== E3 ubiquitin-protein ligase UBR4 isoform X1 (ubr4) in Danio rerio ==

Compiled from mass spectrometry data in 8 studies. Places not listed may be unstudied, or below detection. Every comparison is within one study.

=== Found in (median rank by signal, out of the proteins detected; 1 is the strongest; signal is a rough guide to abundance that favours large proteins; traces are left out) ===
  sperm	no. 270 of 4700 (1 study)
  gastrointestinal tract	no. 210 of 1700 (1 study)
  PAC2 cells	no. 1000 of 6400 (1 study)
  atrium	no. 1200 of 5300 (1 study)
  larval trunk	no. 1400 of 5700 (1 study)
  ventricle	no. 1300 of 5000 (1 study)
  larva	no. 1600 of 6000 (1 study)
  embryo	no. 2300 of 7700 (1 study)
  liver	no. 2900 of 5200 (1 study)